Title: Cysteine protease RD19A (RD19A) in Arabidopsis thaliana

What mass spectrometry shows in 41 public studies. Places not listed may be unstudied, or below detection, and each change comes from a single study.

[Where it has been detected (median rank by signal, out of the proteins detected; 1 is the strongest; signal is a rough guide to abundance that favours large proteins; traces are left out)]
mature pollen | rank 660 of 3700 (1 study)
seedling | rank 1300 of 4300 (13 studies, middle half 1200 to 2200)
leaf | rank 1300 of 3700 (3 studies, 1000 to 1900)
whole plant | rank 1500 of 4800 (4 studies, 1400 to 3200)
root | rank 1600 of 4800 (7 studies, 400 to 2900)
leaf epidermis | rank 1700 of 3700 (1 study)
leaf epidermis (Arabidopsis thaliana with Fusarium graminearum) | rank 1900 of 3600 (1 study)
shoot | rank 2600 of 6000 (3 studies, 2300 to 3500)
seed | rank 3700 of 7800 (1 study)

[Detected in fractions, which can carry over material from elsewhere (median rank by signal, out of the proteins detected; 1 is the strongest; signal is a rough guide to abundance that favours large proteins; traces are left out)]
cultured cells, clathrin-coated vesicles | rank 920 of 3400 (1 study)
root, plasma membrane | rank 1100 of 4800 (1 study)

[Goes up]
YFP-AFP2 overexpression vs dwa1 dwa2 double mutant, both in dwa1 dwa2 background, in dry seeds of Arabidopsis thaliana: quantified only in YFP-AFP2 dwa1 dwa2 (n=3)
iron deficiency vs control, in rosette leaves of hydroponically grown Arabidopsis thaliana Col-0 plants: 2.4-fold (n=4)
simultaneous copper and iron deficiency vs control, in rosette leaves of hydroponically grown Arabidopsis thaliana Col-0 plants: 2.7-fold (n=4)
cold (5 °C, 7 days) in the dark vs 20 °C at standard light, both with dexamethasone, in leaves of hydroponically grown Arabidopsis thaliana plants carrying dexamethasone-inducible HvCKX2 (DEX:CKX): 5-fold
cold (5 °C, 7 days) at low light vs 20 °C at standard light, both with dexamethasone, in leaves of hydroponically grown Arabidopsis thaliana plants carrying dexamethasone-inducible Agrobacterium ipt (DEX:IPT): 2.3-fold
hypk-3 mutant vs wild type, in leaves of Arabidopsis thaliana plants: 1.9-fold (n=3)
amiNAA10 knockdown vs wild type, in leaves of Arabidopsis thaliana: 1.6-fold (n=3)
pNHP1 line vs wild type, in leaves of 28-day-old Arabidopsis thaliana plants: 3.4-fold (n=3)
pNHP2 line vs wild type, in leaves of 28-day-old Arabidopsis thaliana plants: 3.9-fold (n=3)
72 h vs 48 h after imbibition, in seeds of Arabidopsis thaliana Col-0: 3.3-fold (n=3)
imbibed (48 h) vs freshly harvested seeds, polysomal fraction, in seeds of Arabidopsis thaliana accession Col-0: 5.9-fold (n=3)
var1-1 mutant vs wild type, at 22 °C, in whole Arabidopsis thaliana plants: 2.9-fold (n=3)
var1-1 mutant vs wild type, under cold stress at 12 °C, in whole Arabidopsis thaliana plants: 3.5-fold (n=3)
light-grown vs dark-grown, in Arabidopsis thaliana cell suspension cultures: 1.7-fold (n=4)
nitrogen starvation vs control with nitrogen, in Arabidopsis thaliana Col-0 plants: 1.7-fold (n=4)
nitrogen starvation vs control with nitrogen, in atg5 knockout, in Arabidopsis thaliana plants: 2.7-fold (n=4)
nitrogen starvation vs control with nitrogen, in atg7 knockout, in Arabidopsis thaliana plants: 2.3-fold (n=4)
nitrogen starvation vs control with nitrogen, in atg8 nine-gene mutant, in Arabidopsis thaliana plants: 1.7-fold (n=4)

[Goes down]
phosphate vs phosphate-starved, in Arabidopsis thaliana suspension cell cultures: 2.1-fold (n=4)
phosphite vs phosphate-starved, in Arabidopsis thaliana suspension cell cultures: 2.8-fold (n=4)
Cvi-0 vs Col-0, imbibed seeds, monosomal fraction, in seeds of Arabidopsis thaliana accession Cvi-0 vs seeds of Arabidopsis thaliana accession Col-0: 4.6-fold (n=3)
Cvi-0 vs Col-0, imbibed seeds, polysomal fraction, in seeds of Arabidopsis thaliana accession Cvi-0 vs seeds of Arabidopsis thaliana accession Col-0: 8.6-fold (n=3)
48 h white light vs 0 h (etiolated), in whole seedlings of Arabidopsis thaliana Col-0 grown 3 days in the dark: 2.1-fold (n=3)
72 h white light vs 0 h (etiolated), in whole seedlings of Arabidopsis thaliana Col-0 grown 3 days in the dark: 2.3-fold (n=3)
96 h white light vs 0 h (etiolated), in whole seedlings of Arabidopsis thaliana Col-0 grown 3 days in the dark: 2.6-fold (n=3)
carbon starvation vs control with carbon, in atg5 knockout, in Arabidopsis thaliana plants: 1.8-fold (n=4)
carbon starvation vs control with carbon, in atg7 knockout, in Arabidopsis thaliana plants: 2.4-fold (n=4)